== Metabolite changes in mouse J774A.1 macrophages after shRNA knockdown of 6-phosphogluconate dehydrogenase ==

Mouse J774A.1 macrophage cells stably carrying an shRNA against 6-phosphogluconate dehydrogenase (6Pgd) were compared with cells carrying an empty vector. 6Pgd carries out the oxidative decarboxylation of 6-phosphogluconate to ribulose-5-phosphate, producing NADPH in the oxidative pentose phosphate pathway. Itaconate is made from the TCA cycle intermediate cis-aconitate by the immune-responsive enzyme Irg1 (Acod1) and dampens inflammatory activation of macrophages.

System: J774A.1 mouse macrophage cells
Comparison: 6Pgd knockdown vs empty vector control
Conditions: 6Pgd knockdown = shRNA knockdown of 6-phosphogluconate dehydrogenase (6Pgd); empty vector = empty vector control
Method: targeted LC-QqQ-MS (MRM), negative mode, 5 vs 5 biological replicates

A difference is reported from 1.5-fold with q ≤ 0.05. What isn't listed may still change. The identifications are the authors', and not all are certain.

Of 19 compounds compared, 4 were higher and 9 lower in “6Pgd knockdown” than in “empty vector”.

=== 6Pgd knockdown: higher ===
{"Metabolite": "Pyruvic acid", "Fold": "3.6x", "Consistent replicates": "5/5"}
{"Metabolite": "Malic acid", "Fold": "2.5x", "Consistent replicates": "5/5"}
{"Metabolite": "Lactic acid", "Fold": "2.1x", "Consistent replicates": "5/5"}
{"Metabolite": "2-Oxoglutaric acid", "Fold": "1.5x", "Consistent replicates": "5/5"}

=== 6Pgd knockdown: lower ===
{"Metabolite": "Glucose 6-phosphate", "Fold": "8.4x", "Consistent replicates": "5/5"}
{"Metabolite": "Itaconic acid", "Fold": "7.9x", "Consistent replicates": "5/5"}
{"Metabolite": "Pentose phosphate", "Fold": "5.3x", "Consistent replicates": "5/5"}
{"Metabolite": "Citric acid", "Fold": "4.8x", "Consistent replicates": "5/5"}
{"Metabolite": "Glutathione", "Fold": "4.2x", "Consistent replicates": "5/5"}
{"Metabolite": "Sedoheptulose 7-phosphate", "Fold": "3.9x", "Consistent replicates": "5/5"}
{"Metabolite": "Fructose 6-phosphate", "Fold": "2.1x", "Consistent replicates": "5/5"}
{"Metabolite": "NAD+", "Fold": "2x", "Consistent replicates": "5/5"}
{"Metabolite": "Succinic acid", "Fold": "1.7x", "Consistent replicates": "5/5"}

Pentose phosphates and sedoheptulose 7-phosphate fell in the knockdown cells, as expected when 6Pgd activity is lost. Itaconic acid, citric acid and reduced glutathione also fell, while pyruvic, lactic and malic acid rose. The comparison is between two separately transduced lines, so some of the difference may reflect the lines rather than 6Pgd alone; the pentose phosphate row pools ribose and ribulose 5-phosphate.